# PI 40:3

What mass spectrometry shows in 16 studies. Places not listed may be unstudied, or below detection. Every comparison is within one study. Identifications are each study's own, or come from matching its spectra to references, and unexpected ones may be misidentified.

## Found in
* liver (Mus musculus) [2 studies]
* skeletal muscle (Mus musculus) [2 studies]
* HEK293 cells (Homo sapiens) [1 study]
* blood plasma (Homo sapiens) [1 study]
* Huh7 cells (Homo sapiens) [1 study]
* BT-549 cells (Homo sapiens) [1 study]
* 22Rv1 cells (Homo sapiens) [1 study]
* brain organoids (Homo sapiens) [1 study]
* RCC4 cells (Homo sapiens) [1 study]
* RAW264.7 cells (Mus musculus) [1 study]
* blood serum (Mus musculus) [1 study]
* brain (Mus musculus) [1 study]
* colon (Mus musculus) [1 study]
* heart (Mus musculus) [1 study]
* kidney (Mus musculus) [1 study]
* pancreas (Mus musculus) [1 study]
* small intestine (Mus musculus) [1 study]
* spleen (Mus musculus) [1 study]
* stomach (Mus musculus) [1 study]
* testis (Mus musculus) [1 study]
* CH12 cells (Mus musculus) [1 study]
* spinal cord (Mus musculus) [1 study]
* Neuro2A cells (Mus musculus) [1 study]
* embryonic cerebral cortex (Mus musculus) [1 study]
* embryonic brain hemisphere (Mus musculus) [1 study]

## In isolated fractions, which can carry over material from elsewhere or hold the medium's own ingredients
* corpus luteum, lipid droplets (Bos taurus) [1 study]
* RAW264.7 cells, dense microsomes (Mus musculus) [1 study]
* RAW264.7 cells, mitochondria (Mus musculus) [1 study]
* RAW264.7 cells, plasma membrane (Mus musculus) [1 study]

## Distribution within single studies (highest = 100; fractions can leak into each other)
* Mus musculus: liver 100, spleen 61, kidney 38, heart 29, down to lung 2

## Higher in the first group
* KLA (24 h) vs vehicle — endoplasmic reticulum isolated from RAW 264.7 mouse macrophage cells — quantified only in ER KLA (n=3)

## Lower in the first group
* Cre-positive (Myrf loss) vs Cre-negative, 18 weeks after tamoxifen — spinal cord of Plp1-iCKO-Myrf mice — 2.9-fold (n=8)

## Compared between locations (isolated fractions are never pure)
* liver vs brain — Mus musculus — 6-fold higher (n=3)
* white adipose tissue vs liver — Mus musculus — 20-fold lower (n=3)